# psmc2 26S proteasome regulatory subunit 7 in Danio rerio

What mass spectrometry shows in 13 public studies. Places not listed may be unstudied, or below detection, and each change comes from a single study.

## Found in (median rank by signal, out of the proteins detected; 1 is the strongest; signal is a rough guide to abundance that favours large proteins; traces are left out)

• sperm  no. 68 of 4700 (1 study)
• PAC2 cells  no. 300 of 6400 (1 study)
• testis  no. 210 of 1100 (1 study)
• embryo  no. 350 of 2700 (2 studies, 190 to 510)
• endothelial cells  no. 350 of 2000 (1 study)
• atrium  no. 590 of 5300 (1 study)
• ventricle  no. 610 of 5000 (1 study)
• larva  no. 380 of 1300 (1 study)
• liver  no. 750 of 5200 (1 study)
• eye  no. 560 of 2700 (1 study)
• larval trunk  no. 1000 of 5700 (1 study)
• heart  no. 780 of 1200 (1 study)
• gastrointestinal tract  no. 1100 of 1700 (1 study)